# Proteome of human iPSC-derived neural stem cell spheroids at day 21 of neural induction (vehicle control) (rows 1–264 of 2648)

Human induced pluripotent stem cells were turned into neural stem cells by dual SMAD inhibition, with LDN-193189 blocking BMP signalling and SB431542 blocking TGF-β/activin signalling, while growing as 3D spheroids in V-bottom plates. These are whole-cell lysates of the spheroids on day 21, grown with the DMSO vehicle only as controls for a bisphenol A exposure study.

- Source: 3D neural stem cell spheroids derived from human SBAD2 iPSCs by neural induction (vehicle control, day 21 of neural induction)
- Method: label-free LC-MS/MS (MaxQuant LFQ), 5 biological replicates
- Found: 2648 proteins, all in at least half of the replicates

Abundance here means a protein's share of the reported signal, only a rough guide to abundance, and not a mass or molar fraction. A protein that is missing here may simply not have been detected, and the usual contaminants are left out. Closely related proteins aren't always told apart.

rank	gene	protein_name	amount (%)
1	ACTG1	Actin, cytoplasmic 2	6.3
2	TUBB4B	Tubulin beta-4B chain	2.2
3	TUBA1B	Tubulin alpha-1B chain	2.1
4	H2BC14/H2BC15/H2BC9/…	Histone H2B type 1-M	1.9
5	GAPDH	Glyceraldehyde-3-phosphate dehydrogenase	1.4
6	H2AC18/H2AC14/H2AC12/…	Histone H2A type 2-A	1.4
7	HNRNPA1/HNRNPA1L2	Heterogeneous nuclear ribonucleoprotein A1	1.4
8	EEF1A1/EEF1A1P5	Elongation factor 1-alpha 1	1.4
9	HSP90AB1	Heat shock protein HSP 90-beta	1.3
10	VIM	Vimentin	1.2
11	HSPA8	Heat shock cognate 71 kDa protein	1.1
12	CRABP1	Cellular retinoic acid-binding protein 1	0.96
13	HNRNPK	Heterogeneous nuclear ribonucleoprotein K	0.77
14	YWHAE	14-3-3 protein epsilon	0.75
15	LDHB	L-lactate dehydrogenase B chain	0.74
16	ENO1	Alpha-enolase	0.74
17	H4C1	Histone H4	0.73
18	PKM	Pyruvate kinase PKM	0.73
19	HNRNPA2B1	Heterogeneous nuclear ribonucleoproteins A2/B1	0.71
20	HNRNPU	Heterogeneous nuclear ribonucleoprotein U	0.63
21	H3C1/H3-4/H3-5	Histone H3.1	0.56
22	TMSB4X	Thymosin beta-4	0.53
23	YWHAZ	14-3-3 protein zeta/delta	0.52
24	HNRNPM	Heterogeneous nuclear ribonucleoprotein M	0.52
25	NPM1	Nucleophosmin	0.51
26	TPI1	Triosephosphate isomerase	0.51
27	EEF2	Elongation factor 2	0.49
28	HNRNPC/HNRNPCL1/HNRNPCL2/…	Heterogeneous nuclear ribonucleoproteins C1/C2	0.49
29	LMNB1	Lamin-B1	0.48
30	SFPQ	Splicing factor, proline- and glutamine-rich	0.48
31	PPIA	Peptidyl-prolyl cis-trans isomerase A	0.47
32	NES	Nestin	0.45
33	HSPD1	60 kDa heat shock protein, mitochondrial	0.44
34	TUBB2B	Tubulin beta-2B chain	0.42
35	CFL1	Cofilin-1	0.41
36	TUBB	Tubulin beta chain	0.4
37	IGF2BP1	Insulin-like growth factor 2 mRNA-binding protein 1	0.39
38	HSPA5	Endoplasmic reticulum chaperone BiP	0.38
39	MYH10	Myosin-10	0.38
40	NONO	Non-POU domain-containing octamer-binding protein	0.38
41	DPYSL2	Dihydropyrimidinase-related protein 2	0.38
42	HNRNPA3	Heterogeneous nuclear ribonucleoprotein A3	0.37
43	HNRNPD	Heterogeneous nuclear ribonucleoprotein D0	0.37
44	FLNA	Filamin-A	0.37
45	CALM3/CALM2/CALM1	Calmodulin-3	0.37
46	HSP90AA1	Heat shock protein HSP 90-alpha	0.37
47	ALDOA	Fructose-bisphosphate aldolase A	0.36
48	CKB	Creatine kinase B-type	0.36
49	HSP90B1	Endoplasmin	0.36
50	HNRNPH1	Heterogeneous nuclear ribonucleoprotein H	0.35
51	PDIA3	Protein disulfide-isomerase A3	0.35
52	MAP1B	Microtubule-associated protein 1B	0.35
53	DYNC1H1	Cytoplasmic dynein 1 heavy chain 1	0.31
54	FASN	Fatty acid synthase	0.31
55	ATP5F1B	ATP synthase F(1) complex subunit beta, mitochondrial	0.31
56	VCP	Transitional endoplasmic reticulum ATPase	0.3
57	MARCKS	Myristoylated alanine-rich C-kinase substrate	0.28
58	FSCN1	Fascin	0.28
59	ATP5F1A	ATP synthase F(1) complex subunit alpha, mitochondrial	0.28
60	NCL	Nucleolin	0.28
61	PRKDC	DNA-dependent protein kinase catalytic subunit	0.27
62	ACTC1/ACTA2/ACTG2	Actin, alpha cardiac muscle 1	0.27
63	MATR3	Matrin-3	0.26
64	CLTC	Clathrin heavy chain 1	0.26
65	PRDX2	Peroxiredoxin-2	0.26
66	TRIM28	Transcription intermediary factor 1-beta	0.26
67	PRDX1	Peroxiredoxin-1	0.26
68	UBA1	Ubiquitin-like modifier-activating enzyme 1	0.25
69	DHX9	ATP-dependent RNA helicase A	0.24
70	NASP	Nuclear autoantigenic sperm protein	0.24
71	PGK1	Phosphoglycerate kinase 1	0.23
72	HNRNPL	Heterogeneous nuclear ribonucleoprotein L	0.23
73	YWHAQ	14-3-3 protein theta	0.23
74	ILF3	Interleukin enhancer-binding factor 3	0.22
75	HMGB1	High mobility group protein B1	0.22
76	TKT	Transketolase	0.21
77	TPM4	Tropomyosin alpha-4 chain	0.21
78	XRCC6	X-ray repair cross-complementing protein 6	0.21
79	CSE1L	Exportin-2	0.21
80	GSTP1	Glutathione S-transferase P	0.21
81	DDX5	Probable ATP-dependent RNA helicase DDX5	0.21
82	PCBP1	Poly(rC)-binding protein 1	0.21
83	RAN	GTP-binding nuclear protein Ran	0.21
84	EIF4A1	Eukaryotic initiation factor 4A-I	0.2
85	PHGDH	D-3-phosphoglycerate dehydrogenase	0.2
86	KHSRP	Far upstream element-binding protein 2	0.2
87	PGD	6-phosphogluconate dehydrogenase, decarboxylating	0.19
88	DPYSL5	Dihydropyrimidinase-related protein 5	0.19
89	YWHAB	14-3-3 protein beta/alpha	0.19
90	RBMX	RNA-binding motif protein, X chromosome	0.19
91	CALR	Calreticulin	0.19
92	KPNB1	Importin subunit beta-1	0.18
93	RACK1	Small ribosomal subunit protein RACK1	0.18
94	IDH1	Isocitrate dehydrogenase [NADP] cytoplasmic	0.18
95	GANAB	Neutral alpha-glucosidase AB	0.18
96	PARP1	Poly [ADP-ribose] polymerase 1	0.18
97	UCHL1	Ubiquitin carboxyl-terminal hydrolase isozyme L1	0.18
98	CCT8	T-complex protein 1 subunit theta	0.17
99	XRCC5	X-ray repair cross-complementing protein 5	0.17
100	STIP1	Stress-induced-phosphoprotein 1	0.17
101	TMSB10	Thymosin beta-10	0.17
102	PFN1	Profilin-1	0.17
103	EEF1D	Elongation factor 1-delta	0.17
104	PRDX6	Peroxiredoxin-6	0.17
105	HSPA1B/HSPA1A	Heat shock 70 kDa protein 1B	0.16
106	AHCY	Adenosylhomocysteinase	0.16
107	DDX17	Probable ATP-dependent RNA helicase DDX17	0.16
108	PEBP1	Phosphatidylethanolamine-binding protein 1	0.16
109	SET	Protein SET	0.16
110	TUBB3	Tubulin beta-3 chain	0.16
111	FUBP1	Far upstream element-binding protein 1	0.16
112	MYH9	Myosin-9	0.16
113	CCT2	T-complex protein 1 subunit beta	0.15
114	TCP1	T-complex protein 1 subunit alpha	0.15
115	MAPRE1	Microtubule-associated protein RP/EB family member 1	0.15
116	HSPA4	Heat shock 70 kDa protein 4	0.15
117	DPYSL3	Dihydropyrimidinase-related protein 3	0.14
118	TNPO1	Transportin-1	0.14
119	P4HB	Protein disulfide-isomerase	0.14
120	HSPE1	10 kDa heat shock protein, mitochondrial	0.14
121	YBX1	Y-box-binding protein 1	0.14
122	RPLP2	Large ribosomal subunit protein P2	0.14
123	SRSF1	Serine/arginine-rich splicing factor 1	0.14
124	PPP2R1A	Serine/threonine-protein phosphatase 2A 65 kDa regulatory subunit A alpha isoform	0.14
125	RPS8	Small ribosomal subunit protein eS8	0.14
126	STMN1	Stathmin	0.14
127	CCT3	T-complex protein 1 subunit gamma	0.13
128	HMGB2	High mobility group protein B2	0.13
129	RPSA	Small ribosomal subunit protein uS2	0.13
130	NME1	Nucleoside diphosphate kinase A	0.13
131	RPLP0/RPLP0P6	Large ribosomal subunit protein uL10	0.13
132	PCNA	Proliferating cell nuclear antigen	0.13
133	PGAM1	Phosphoglycerate mutase 1	0.13
134	GDI2	Rab GDP dissociation inhibitor beta	0.13
135	BASP1	Brain acid soluble protein 1	0.13
136	CCT5	T-complex protein 1 subunit epsilon	0.13
137	IPO5	Importin-5	0.13
138	RPS3	Small ribosomal subunit protein uS3	0.13
139	PSAP	Prosaposin	0.13
140	DBN1	Drebrin	0.12
141	PAICS	Bifunctional phosphoribosylaminoimidazole carboxylase/phosphoribosylaminoimidazole succinocarboxamide synthetase	0.12
142	IDH2	Isocitrate dehydrogenase [NADP], mitochondrial	0.12
143	MDH2	Malate dehydrogenase, mitochondrial	0.12
144	SF3B1	Splicing factor 3B subunit 1	0.12
145	PCBP2	Poly(rC)-binding protein 2	0.12
146	RPS3A	Small ribosomal subunit protein eS1	0.12
147	DDX39B	Spliceosome RNA helicase DDX39B	0.12
148	KHDRBS1	KH domain-containing, RNA-binding, signal transduction-associated protein 1	0.12
149	CRMP1	Dihydropyrimidinase-related protein 1	0.12
150	NAP1L1	Nucleosome assembly protein 1-like 1	0.11
151	SERPINH1	Serpin H1	0.11
152	EEF1G	Elongation factor 1-gamma	0.11
153	CAND1	Cullin-associated NEDD8-dissociated protein 1	0.11
154	PARK7	Parkinson disease protein 7	0.11
155	HSPA9	Stress-70 protein, mitochondrial	0.11
156	CKAP4	Cytoskeleton-associated protein 4	0.11
157	NUMA1	Nuclear mitotic apparatus protein 1	0.11
158	RPL4	Large ribosomal subunit protein uL4	0.11
159	CCT6A	T-complex protein 1 subunit zeta	0.11
160	TMSB15B/TMSB15A	Thymosin beta-15B	0.11
161	PDIA4	Protein disulfide-isomerase A4	0.11
162	PDIA6	Protein disulfide-isomerase A6	0.11
163	ERH	Enhancer of rudimentary homolog	0.11
164	ST13/ST13P5/ST13P4	Hsc70-interacting protein	0.11
165	PABPC1	Polyadenylate-binding protein 1	0.11
166	FABP7	Fatty acid-binding protein, brain	0.11
167	RBBP4	Histone-binding protein RBBP4	0.1
168	FUS	RNA-binding protein FUS	0.1
169	SSB	Lupus La protein	0.1
170	YWHAG	14-3-3 protein gamma	0.1
171	HNRNPA0	Heterogeneous nuclear ribonucleoprotein A0	0.1
172	MCM6	DNA replication licensing factor MCM6	0.099
173	CAP1	Adenylyl cyclase-associated protein 1	0.099
174	RPS12	Small ribosomal subunit protein eS12	0.098
175	TUBB8	Tubulin beta-8 chain	0.098
176	HNRNPH3	Heterogeneous nuclear ribonucleoprotein H3	0.098
177	ANP32A	Acidic leucine-rich nuclear phosphoprotein 32 family member A	0.097
178	MARCKSL1	MARCKS-related protein	0.097
179	PSAT1	Phosphoserine aminotransferase	0.096
180	PRKCSH	Glucosidase 2 subunit beta	0.096
181	PSMD2	26S proteasome non-ATPase regulatory subunit 2	0.096
182	RCC2	Protein RCC2	0.095
183	ACTN4	Alpha-actinin-4	0.095
184	MCM7	DNA replication licensing factor MCM7	0.095
185	PTBP1	Polypyrimidine tract-binding protein 1	0.094
186	GNB1	Guanine nucleotide-binding protein G(I)/G(S)/G(T) subunit beta-1	0.094
187	TUFM	Elongation factor Tu, mitochondrial	0.093
188	RPL3	Large ribosomal subunit protein uL3	0.092
189	ISYNA1	Inositol-3-phosphate synthase 1	0.09
190	SUMO2	Small ubiquitin-related modifier 2	0.09
191	CCT4	T-complex protein 1 subunit delta	0.089
192	IGF2BP3	Insulin-like growth factor 2 mRNA-binding protein 3	0.089
193	SEPTIN2	Septin-2	0.088
194	VDAC1	Non-selective voltage-gated ion channel VDAC1	0.088
195	MTHFD1	C-1-tetrahydrofolate synthase, cytoplasmic	0.088
196	SYNCRIP	Heterogeneous nuclear ribonucleoprotein Q	0.087
197	CANX	Calnexin	0.087
198	H2BC21/H2BC3/H2BC17/…	Histone H2B type 2-E	0.087
199	PHB1	Prohibitin 1	0.086
200	HNRNPR	Heterogeneous nuclear ribonucleoprotein R	0.086
201	RANBP1	Ran-specific GTPase-activating protein	0.086
202	RPS4X	Small ribosomal subunit protein eS4, X isoform	0.086
203	CLIC1	Chloride intracellular channel protein 1	0.085
204	AKR1B1	Aldo-keto reductase family 1 member B1	0.085
205	RPL10	Large ribosomal subunit protein uL16	0.085
206	TUBA1A/TUBA3D/TUBA3C/…	Tubulin alpha-1A chain	0.084
207	GNAI2	Guanine nucleotide-binding protein G(i) subunit alpha-2	0.084
208	YWHAH	14-3-3 protein eta	0.084
209	MSN	Moesin	0.083
210	EPRS1	Bifunctional glutamate/proline--tRNA ligase	0.083
211	RPS7	Small ribosomal subunit protein eS7	0.083
212	ADH5	Alcohol dehydrogenase class-3	0.082
213	SNRNP200	U5 small nuclear ribonucleoprotein 200 kDa helicase	0.081
214	ACAT2	Acetyl-CoA acetyltransferase, cytosolic	0.081
215	PA2G4	Proliferation-associated protein 2G4	0.081
216	MCM4	DNA replication licensing factor MCM4	0.081
217	EIF5A/EIF5AL1/EIF5A2	Eukaryotic translation initiation factor 5A-1	0.081
218	MYL6	Myosin light polypeptide 6	0.081
219	MCM3	DNA replication licensing factor MCM3	0.08
220	HYOU1	Hypoxia up-regulated protein 1	0.08
221	SF3B2	Splicing factor 3B subunit 2	0.08
222	CBX5	Chromobox protein homolog 5	0.08
223	MDH1	Malate dehydrogenase, cytoplasmic	0.08
224	PRPF8	Pre-mRNA-processing-splicing factor 8	0.079
225	IMPDH2	Inosine-5'-monophosphate dehydrogenase 2	0.079
226	SEPTIN7	Septin-7	0.078
227	G3BP1	Ras GTPase-activating protein-binding protein 1	0.078
228	RPS18	Small ribosomal subunit protein uS13	0.077
229	SF3B3	Splicing factor 3B subunit 3	0.077
230	RBM14	RNA-binding protein 14	0.077
231	SRSF3	Serine/arginine-rich splicing factor 3	0.076
232	PHB2	Prohibitin-2	0.076
233	AGRN	Agrin	0.076
234	CLU	Clusterin	0.076
235	TBCA	Tubulin-specific chaperone A	0.075
236	EZR	Ezrin	0.075
237	SPTBN1	Spectrin beta chain, non-erythrocytic 1	0.075
238	RPL5	Large ribosomal subunit protein uL18	0.075
239	RPS2	Small ribosomal subunit protein uS5	0.074
240	CCT7	T-complex protein 1 subunit eta	0.074
241	HMGN3	High mobility group nucleosome-binding domain-containing protein 3	0.073
242	H1-4	Histone H1.4	0.073
243	RUVBL2	RuvB-like 2	0.073
244	DARS1	Aspartate--tRNA ligase, cytoplasmic	0.073
245	RAD23B	UV excision repair protein RAD23 homolog B	0.073
246	GTF2I	General transcription factor II-I	0.073
247	UGDH	UDP-glucose 6-dehydrogenase	0.073
248	RPL6	Large ribosomal subunit protein eL6	0.073
249	ELAVL1	ELAV-like protein 1	0.073
250	ILF2	Interleukin enhancer-binding factor 2	0.073
251	WDR1	WD repeat-containing protein 1	0.071
252	RPLP1	Large ribosomal subunit protein P1	0.071
253	CRABP2	Cellular retinoic acid-binding protein 2	0.071
254	CHD4	Chromodomain-helicase-DNA-binding protein 4	0.071
255	MAP2	Microtubule-associated protein 2	0.071
256	DDX1	ATP-dependent RNA helicase DDX1	0.07
257	SPTAN1	Spectrin alpha chain, non-erythrocytic 1	0.07
258	APEX1	DNA repair nuclease/redox regulator APEX1	0.07
259	HMGA2	High mobility group protein HMGI-C	0.069
260	RPS20	Small ribosomal subunit protein uS10	0.069
261	SNRPD2	Small nuclear ribonucleoprotein Sm D2	0.069
262	HNRNPF	Heterogeneous nuclear ribonucleoprotein F	0.069
263	RPS14	Small ribosomal subunit protein uS11	0.069
264	CAPZB	F-actin-capping protein subunit beta	0.068

Cytoskeletal proteins, histones, glycolytic enzymes and hnRNPs lead the list, as expected for proliferating cells. Neural progenitor proteins such as vimentin, nestin, CRABP1 and TUBB2B rank among the most abundant, which fits an early neuroectodermal identity.